Title: Deoxyguanosine

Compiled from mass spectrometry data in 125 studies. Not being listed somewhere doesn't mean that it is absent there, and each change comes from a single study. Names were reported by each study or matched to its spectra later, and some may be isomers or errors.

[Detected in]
• feces (Homo sapiens)	9 studies
• feces (Mus musculus)	5 studies
• cecal contents (Mus musculus)	5 studies
• urine (Homo sapiens)	4 studies
• liver (Mus musculus)	4 studies
• small intestine contents (Mus musculus)	3 studies
• blood plasma (Mus musculus)	3 studies
• heart (Mus musculus)	3 studies
• cecum (Mus musculus)	3 studies
• L1 larva (Caenorhabditis elegans)	2 studies
• blood serum (Homo sapiens)	2 studies
• blood plasma (Homo sapiens)	2 studies
• colon contents (Mus musculus)	2 studies
• brain (Mus musculus)	2 studies
• infected red blood cells (Plasmodium falciparum with Homo sapiens)	2 studies
• blood plasma (Rattus norvegicus)	2 studies
• right ventricle (Rattus norvegicus)	2 studies
• cultured cells (Saccharomyces cerevisiae)	2 studies
• feces (microbial community with Homo sapiens)	2 studies
• eggs (Aedes albopictus)	1 study
• plant tissue (Astragalus membranaceus)	1 study
• cultured cells (Bacillus subtilis)	1 study
• cultured cells (Beauveria bassiana)	1 study
• blood plasma (Bos taurus)	1 study
• uterine fluid (Bos taurus)	1 study
• skeletal muscle (Bos taurus)	1 study
• whole animal (Caenorhabditis elegans)	1 study
• duodenum (Canis lupus familiaris)	1 study
• ileum (Canis lupus familiaris)	1 study
• colon (Canis lupus familiaris)	1 study
• rectum (Canis lupus familiaris)	1 study
• MDCK cells (Canis lupus familiaris)	1 study
• mother bulb (Corydalis yanhusuo)	1 study
• son bulb (Corydalis yanhusuo)	1 study
• embryo (Danio rerio)	1 study
• larva (Danio rerio)	1 study
• head (Drosophila melanogaster)	1 study
• larva (Duponchelia fovealis with Beauveria bassiana)	1 study
• cultured cells (Escherichia coli)	1 study
• feces (Felis catus)	1 study
• pancreas (Homo sapiens)	1 study
• keratinocytes (Homo sapiens)	1 study
• melanoma cells (Homo sapiens)	1 study
• pancreatic cyst fluid (Homo sapiens)	1 study
• liver (Homo sapiens)	1 study
• cerebrospinal fluid (Homo sapiens)	1 study
• xenograft tumor (Homo sapiens with Mus musculus)	1 study
• HaCaT cells (Homo sapiens)	1 study
• HOG cells (Homo sapiens)	1 study
• BT-474 cells (Homo sapiens)	1 study
• thyroid (Homo sapiens)	1 study
• fallopian tube epithelial cells (Homo sapiens)	1 study
• A549 cells (Homo sapiens)	1 study
• A549 cells (Homo sapiens with Rickettsia parkeri)	1 study
• multiple myeloma cells (Homo sapiens)	1 study
• glioblastoma cells (Homo sapiens)	1 study
• HEK293 cells (Homo sapiens)	1 study
• MIA PaCa-2 cells (Homo sapiens)	1 study
• red blood cells (Homo sapiens)	1 study
• red blood cells (Homo sapiens with Babesia divergens)	1 study
• IMR-90 cells (Homo sapiens)	1 study
• iPSC-derived forebrain neurons (Homo sapiens)	1 study
• glioma stem cells (Homo sapiens)	1 study
• foregut and midgut (Kyphosus hawaiiensis)	1 study
• foregut and midgut (Kyphosus vaigiensis)	1 study
• juvenile (Metacarcinus magister)	1 study
• gut (Mus musculus)	1 study
• eye organoids (Mus musculus)	1 study
• feces (Mus musculus with Clostridia)	1 study
• feces (Mus musculus with Escherichia coli)	1 study
• cecal contents (Mus musculus with Clostridioides difficile)	1 study
• kidney cortex (Mus musculus)	1 study
• cecal contents (Mus musculus with Bacteroides thetaiotaomicron with Clostridium sporogenes with Escherichia coli)	1 study
• cecal contents (Mus musculus with Bacteroides thetaiotaomicron with Clostridium sporogenes with Escherichia coli with Clostridioides difficile)	1 study
• kidney (Mus musculus)	1 study
• cecum (Mus musculus with Escherichia coli)	1 study
• hematopoietic stem and progenitor cells (Mus musculus)	1 study
• cecum (Mus musculus with microbial community)	1 study
• cerebrospinal fluid (Mus musculus)	1 study
• spleen B cells (Mus musculus)	1 study
• cecal contents (Mus musculus with Eggerthella lenta)	1 study
• large intestine contents (Mus musculus)	1 study
• large intestine contents (Mus musculus with Eggerthella lenta)	1 study
• small intestine contents (Mus musculus with Eggerthella lenta)	1 study
• cultured kidney cells (Mus musculus)	1 study
• colon mucosa (Mus musculus)	1 study
• proximal small intestine contents (Mus musculus)	1 study
• mid small intestine contents (Mus musculus)	1 study
• distal small intestine contents (Mus musculus)	1 study
• gastrocnemius muscle (Mus musculus)	1 study
• 3T3-L1 cells (Mus musculus)	1 study
• rumen fluid (Ovis aries)	1 study
• plant tissue (Phyllostachys edulis)	1 study
• cultured cells (Porphyromonas gingivalis)	1 study
• brain (Rattus norvegicus)	1 study
• hippocampus (Rattus norvegicus)	1 study
• gastrocnemius muscle (Rattus norvegicus)	1 study
• heart (Rattus norvegicus)	1 study
• kidney (Rattus norvegicus)	1 study
• lung (Rattus norvegicus)	1 study
• liver (Rattus norvegicus)	1 study
• brown adipose tissue (Rattus norvegicus)	1 study
• white adipose tissue (Rattus norvegicus)	1 study
• cerebral cortex (Rattus norvegicus)	1 study
• mixed tissues (Sagittaria trifolia)	1 study
• cultured cells (Salmonella enterica)	1 study
• adult female worms (Schistosoma mansoni)	1 study
• cultured cells (Streptococcus gordonii)	1 study
• cultured cells (Streptococcus oralis)	1 study
• cultured cells (Streptomyces cattleya)	1 study
• feces (Sus scrofa with Escherichia coli)	1 study
• several tissues (Triticum aestivum)	1 study
• grain (Triticum aestivum)	1 study
• tadpole (Xenopus tropicalis)	1 study
• whole tadpole (Xenopus tropicalis)	1 study
• small intestine contents (microbial community with Mus musculus)	1 study
• cecal contents (microbial community with Mus musculus)	1 study
• feces (microbial community with Canis lupus familiaris)	1 study
• small intestine lumen (microbial community with Homo sapiens)	1 study
• stool (microbial community with Homo sapiens)	1 study

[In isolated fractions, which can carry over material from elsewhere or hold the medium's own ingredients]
• egg, polar extract (Apis mellifera)	1 study
• cultured cells, culture medium (Eggerthella lenta)	1 study
• HT-29 cells, culture medium (Homo sapiens)	1 study
• Caco-2 cells, culture medium (Homo sapiens)	1 study
• cardiac fibroblasts, culture medium (Homo sapiens)	1 study
• erythrocyte culture medium, culture medium (Homo sapiens)	1 study
• erythrocyte culture medium, culture medium (Homo sapiens with Babesia divergens)	1 study
• culture medium (Mus musculus)	1 study
• reactor water, culture medium (microbial community)	1 study

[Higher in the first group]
• Rickettsia parkeri infection (4 days) vs mock-infected — human A549 cells — 1.7-fold (n=5)
• ascorbate vs no ascorbate (24 h) — unpaired adult female Schistosoma mansoni worms cultured in vitro — 5.1-fold (n=5)
• DSS colitis (1.5% DSS for 5 days) vs control — cecal contents of C57BL/6 mice — 2.6-fold (n=5)
• AB8n2 culture vs uninoculated medium, both with 10 mM acetate at 50 h — culture supernatant of Eggerthella lenta in defined EDM1 medium — 4.2-fold (n=3)
• 10 mM acetate vs 0 mM acetate in DSM 2243 cultures at 50 h — culture supernatant of Eggerthella lenta in defined EDM1 medium — 3.3-fold (n=3)
• 10 mM acetate vs 0 mM acetate in AB8n2 cultures at 50 h — culture supernatant of Eggerthella lenta in defined EDM1 medium — 3.3-fold (n=3)
• 10 mM acetate vs 0 mM acetate in Valencia cultures at 50 h — culture supernatant of Eggerthella lenta in defined EDM1 medium — 3.1-fold (n=3)
• 2 h methionine removal vs 0 h (methionine-supplemented) — met6 knockout Saccharomyces cerevisiae CEN.PK cells — 2.2-fold (n=3)
• 4 h methionine removal vs 0 h (methionine-supplemented) — met6 knockout Saccharomyces cerevisiae CEN.PK cells — 5.7-fold (n=3)
• 15 h methionine removal vs 0 h (methionine-supplemented) — met6 knockout Saccharomyces cerevisiae CEN.PK cells — 2-fold (n=3)
• 0.15 mM MnCl2 vs untreated — Bacillus subtilis mneP mneS mutant cells grown in LB — 3.9-fold (n=3)
• 0.15 mM MnCl2 vs untreated — Bacillus subtilis yqgC sodA double mutant cells grown in LB — 2.1-fold (n=3)
• yqgC sodA mutant vs wild type, both with 0.15 mM MnCl2 — Bacillus subtilis yqgC sodA double mutant cells grown in LB vs Bacillus subtilis CU1065 cells grown in LB — 1.5-fold (n=3)
• 0.15 mM MnCl2 for 60 min vs untreated, mneP mneS deletion — Bacillus subtilis CU1065 cells grown in LB — 2.5-fold (n=3)
• 0.15 mM MnCl2 for 60 min vs untreated, yqgC sodA deletion — Bacillus subtilis CU1065 cells grown in LB — 3-fold (n=3)
• 200 nM Bxa protein vs buffer control — culture medium of human HT-29 cells — 4.1-fold (n=3)
• Fragile X syndrome vs CRISPR-corrected isogenic control — iPSC-derived forebrain excitatory neurons differentiated in culture for 4 weeks — 6.6-fold (n=5)
• once-daily prednisone vs vehicle — quadriceps muscle of 6-month-old male DBA/2J-mdx mice — quantified only in daily prednisone (n=3)
• cows with metritis vs matched cows without metritis, on the day of metritis diagnosis — uterine fluid of Holstein dairy cows — 2.6-fold (n=52)
• human IMPDH2 S160del overexpression vs uninjected — whole stage 41 Xenopus tropicalis tadpoles — 1.8-fold (n=5)
• human IMPDH2 S160del vs wild-type human IMPDH2 overexpression — whole stage 41 Xenopus tropicalis tadpoles — 1.8-fold (n=5)

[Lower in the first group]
• amoxicillin vs vehicle — luminal contents of the cecum of C57BL/6 mice — 2.5-fold (n=6)
• 14SM colonization vs germ-free, both on fiber-free diet — cecal contents of BALB/c mice colonized with a 14-member synthetic human gut microbiota vs cecal contents of germ-free BALB/c mice — 13-fold (n=4)
• 14SM colonization vs germ-free, both on fiber-rich diet — cecal contents of BALB/c mice colonized with a 14-member synthetic human gut microbiota vs cecal contents of germ-free BALB/c mice — 5.5-fold (n=4)
• 2 h after SAM withdrawal vs 0 h — SAM1 SAM2 double-knockout Saccharomyces cerevisiae cells (CEN.PK) — 2.4-fold (n=3)
• 4 h after SAM withdrawal vs 0 h — SAM1 SAM2 double-knockout Saccharomyces cerevisiae cells (CEN.PK) — 2.7-fold (n=3)
• 6 h after SAM withdrawal vs 0 h — SAM1 SAM2 double-knockout Saccharomyces cerevisiae cells (CEN.PK) — 2.4-fold (n=3)
• 15 h after SAM withdrawal vs 0 h — SAM1 SAM2 double-knockout Saccharomyces cerevisiae cells (CEN.PK) — 4.6-fold (n=3)
• amoxicillin vs vehicle — luminal contents of the distal small intestine of C57BL/6 mice — 4.4-fold (n=6)
• Bacteroides acidifaciens colonization vs germ-free — feces of germ-free C57BL/6 mice — 25-fold (n=4)
• Clostridia consortium colonization vs germ-free — feces of germ-free C57BL/6 mice — 13-fold (n=4)
• Escherichia coli colonization vs germ-free — feces of germ-free C57BL/6 mice — 15-fold (n=3)
• clindamycin with placebo (days 26-28) vs baseline — feces of healthy adult domestic shorthair cats — 2.4-fold (n=8)
• clindamycin with synbiotic (days 26-28) vs baseline — feces of healthy adult domestic shorthair cats — 3-fold (n=8)
• SCAP knockout vs wild type, anti-CD40 24 h — splenic B cells isolated from mice — 1.6-fold (n=4)
• fasting for 4 hours vs fed ad libitum — whole Caenorhabditis elegans worms — 1.9-fold (n=3)

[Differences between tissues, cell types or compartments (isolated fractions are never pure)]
• portal vein plasma vs cardiac plasma, both on chow diet — Mus musculus blood plasma — 12-fold lower (n=8)
• son bulb vs mother bulb, expansion period — Corydalis yanhusuo — 3.6-fold higher (n=3)